**adhA Probable formaldehyde dehydrogenase AdhA, Bacillus subtilis [C0SPA5]**

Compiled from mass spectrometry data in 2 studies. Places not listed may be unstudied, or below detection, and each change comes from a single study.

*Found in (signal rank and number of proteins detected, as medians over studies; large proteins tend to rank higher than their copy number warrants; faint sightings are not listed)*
cultured cells: #1100 of 1700 (1 study)

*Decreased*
20 h vs 8 h of biofilm growth — pellicle biofilm of Bacillus subtilis NCIB 3610 — 2.8x (n=3)
32 h vs 8 h of biofilm growth — pellicle biofilm of Bacillus subtilis NCIB 3610 — 3.6x (n=3)